## Aquaporin-2 (Aqp2) in Rattus norvegicus

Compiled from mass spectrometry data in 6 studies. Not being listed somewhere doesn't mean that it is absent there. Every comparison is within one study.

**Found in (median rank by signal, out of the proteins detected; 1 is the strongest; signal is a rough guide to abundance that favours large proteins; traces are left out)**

• kidney tubules — no. 1500 of 5900 (1 study)
• urine — no. 1100 of 1900 (1 study)
• kidney — no. 2400 of 6200 (4 studies, 1200 to 3700)
• glomerulus — no. 4100 of 6200 (1 study)

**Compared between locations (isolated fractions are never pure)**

• kidney vs lung, in Rattus norvegicus: quantified only in kidney (n=8, technical repeats)
• tubules vs glomeruli, after ex vivo perifusion, in Rattus norvegicus: 11x higher (n=3)

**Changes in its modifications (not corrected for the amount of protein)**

• S261 phosphorylation (P34080): tacrolimus vs DMSO/PEG vehicle, in kidney of Wistar rats: 1.8x higher (n=5)